**2'-Deoxyuridine**

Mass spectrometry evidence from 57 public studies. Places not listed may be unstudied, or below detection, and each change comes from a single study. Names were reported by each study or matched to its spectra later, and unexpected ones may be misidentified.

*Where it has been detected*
• blood plasma (Homo sapiens)	12 studies
• blood serum (Mus musculus)	9 studies
• blood serum (Homo sapiens)	3 studies
• feces (Homo sapiens)	3 studies
• blood plasma (Mus musculus)	3 studies
• skeletal muscle (Bos taurus)	2 studies
• cecum (Mus musculus)	2 studies
• liver (Mus musculus)	2 studies
• colon contents (Mus musculus)	2 studies
• cecal contents (Mus musculus)	2 studies
• right ventricle (Rattus norvegicus)	2 studies
• blood plasma (Rattus norvegicus)	2 studies
• merozoites (Babesia divergens)	1 study
• MDCK cells (Canis lupus familiaris)	1 study
• blood serum (Homo sapiens with Plasmodium falciparum)	1 study
• liver (Homo sapiens)	1 study
• jejunum lumen (Homo sapiens)	1 study
• intestinal lumen (Homo sapiens)	1 study
• stool (Homo sapiens)	1 study
• fallopian tube epithelial cells (Homo sapiens)	1 study
• ovarian cancer cells (Homo sapiens)	1 study
• cerebrospinal fluid (Homo sapiens)	1 study
• red blood cells (Homo sapiens with Babesia divergens)	1 study
• lung (Mus musculus)	1 study
• feces (Mus musculus)	1 study
• blood plasma (Mus musculus with Plasmodium chabaudi)	1 study
• hippocampus (Mus musculus)	1 study
• hypothalamus (Mus musculus)	1 study
• medulla (Mus musculus)	1 study
• midbrain (Mus musculus)	1 study
• olfactory bulb (Mus musculus)	1 study
• pons (Mus musculus)	1 study
• thalamus (Mus musculus)	1 study
• basal ganglia (Mus musculus)	1 study
• cecum (Mus musculus with Escherichia coli)	1 study
• cultured kidney cells (Mus musculus)	1 study
• heart (Mus musculus)	1 study
• colon mucosa (Mus musculus)	1 study
• stomach contents (Mus musculus)	1 study
• proximal small intestine contents (Mus musculus)	1 study
• mid small intestine contents (Mus musculus)	1 study
• distal small intestine contents (Mus musculus)	1 study
• bronchoalveolar lavage fluid (Mus musculus)	1 study
• gastrocnemius muscle (Mus musculus)	1 study
• rumen fluid (Ovis aries)	1 study
• hippocampus (Rattus norvegicus)	1 study
• kidney (Rattus norvegicus)	1 study
• liver (Rattus norvegicus)	1 study
• feces (microbial community with Homo sapiens)	1 study
• cultured cells (microbial community)	1 study

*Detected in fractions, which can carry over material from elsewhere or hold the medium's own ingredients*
• erythrocyte culture medium, culture medium (Homo sapiens with Babesia divergens)	1 study
• reactor water, culture medium (microbial community)	1 study

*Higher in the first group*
• plasma of female NZO/HILtJ mice; Plasmodium chabaudi infection vs uninfected: 1.9x (n=10)
• serum of adult male CD2F1 mice bearing C26 colon carcinoma tumors; cachectic vs non-cachectic C26 tumor, both on isocaloric feeding: 1.8x (n=10)
• bronchoalveolar lavage fluid of adult male C57BL/6 mice; bleomycin (1 week) vs saline: 4.6x (n=6)
• bronchoalveolar lavage fluid of adult male C57BL/6 mice; bleomycin (2 weeks) vs saline: 3.1x (n=6)
• culture supernatant of human A+ erythrocyte cultures; Babesia divergens infection vs uninfected: 8.7x (n=5)
• stool of people with primary Clostridioides difficile infection; week 2 vs week 1 after diagnosis: 1.8x (n=46)
• stool of people with primary Clostridioides difficile infection; week 4 vs week 1 after diagnosis: 2.2x (n=36)
• liver of adult male C57BL/6 mice; daytime feeding vs night feeding, collected at ZT19: 2.6x (n=3)
• human A+ erythrocyte cultures (pellets); Babesia divergens infection vs uninfected: 20x (n=3)

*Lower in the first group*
• plasma of patients with COVID-19; during COVID-19 vs before COVID-19 diagnosis: 2.2x (n=86)
• luminal contents of the distal small intestine of C57BL/6 mice; amoxicillin vs vehicle: 12x (n=6)
• liver of adult mice; intermittent fasting vs ad libitum feeding, in Tbx3 knockout mice: 2.1x (n=3)